## Polar metabolites of colonic mucosa from naive ex-germ-free mice colonized at weaning

These mice were born germ-free and moved at weaning into a conventional facility. There they were housed on used bedding from conventional mice and acquired a gut microbiota. Colonic mucosal scrapings from unstressed adult males were extracted with methanol and analysed by HILIC with negative-ion mass spectrometry.

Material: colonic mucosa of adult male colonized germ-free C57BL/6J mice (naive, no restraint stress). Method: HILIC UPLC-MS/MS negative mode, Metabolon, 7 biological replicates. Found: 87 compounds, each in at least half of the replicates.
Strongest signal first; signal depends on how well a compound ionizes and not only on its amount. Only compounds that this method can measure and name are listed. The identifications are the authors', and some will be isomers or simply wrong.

- myo-Inositol
- Lactic acid
- Threonic acid
- Uracil
- Glyceric acid
- Fumaric acid
- Glucose
- Glucose 6-phosphate
- N-Acetylneuraminic acid
- Gulonic acid (tentative)
- Erythronic acid (tentative)
- Inositol 1-phosphate
- Orotic acid
- Glutaric acid
- Glucosamine 6-phosphate
- Succinic acid
- Allantoin
- Glucuronic acid
- Ribulonic acid or Xylulonic acid or Lyxonic acid (tentative)
- N-Acetylalanine
- Acetylphosphate
- 3-Hydroxybutyric acid
- Mannose 6-phosphate
- Arabonic acid or Xylonic acid
- 2-Oxoglutaric acid
- Galactose 6-phosphate
- Fructose
- Orotidine
- 2,4-Dihydroxybutyric acid
- Galactonic acid
- Methylmalonic acid
- Mannose
- Ethylmalonic acid
- N2-Acetyllysine
- Methylsuccinic acid
- Ribose
- Ribonic acid
- N-Acetylglucosamine 6-phosphate
- Sedoheptulose
- 2-Hydroxybutyric acid or 2-Hydroxyisobutyric acid
- 2-O-Methylascorbic acid
- 2,3-Dihydroxybutyric acid
- 2-Hydroxyisovaleric acid
- Maltose
- CDP-choline
- UDP-glucose
- 3-Hydroxyisobutyric acid
- Galactose 1-phosphate
- Arabitol or Xylitol
- Ascorbic acid 3-sulfate (tentative)
- CDP-ethanolamine
- Mannitol or Sorbitol
- 3,4-Dihydroxybutyric acid
- Tricarballylic acid
- N6-Acetyllysine
- CMP-N-acetylneuraminic acid
- Pyruvic acid
- chiro-Inositol
- Xylose
- Gluconic acid
- N-Acetylglucosamine 1-phosphate
- 3-Hydroxyadipic acid (tentative)
- Homoserine
- 3-Hydroxyisovaleric acid
- Mannonic acid (tentative)
- trans-4-Hydroxycrotonic acid
- Ribulose or Xylulose
- Maleic acid
- UDP-galactose
- Cysteic acid
- PG 18:0/18:1
- Citraconic acid or Glutaconic acid
- Salicylic acid
- Mevalonic acid
- N-Glycolylneuraminic acid
- 3-Hydroxyarachidic acid (tentative)
- Arabinose
- Galactitol
- 2,3-Dihydroxyisovaleric acid
- alpha-Ketoglutaramate (tentative)
- Quinic acid
- N-Formylanthranilic acid
- 2-Hydroxyadipic acid
- Dihydroorotic acid
- UDP-N-acetylglucosamine or UDP-N-acetylgalactosamine
- Ribitol
- Sucrose

myo-Inositol and lactate dominate, followed by threonate, uracil, glycerate, fumarate and glucose. Sialic acid and glucosamine 6-phosphate, both linked to mucin glycan synthesis, rank among the more abundant compounds.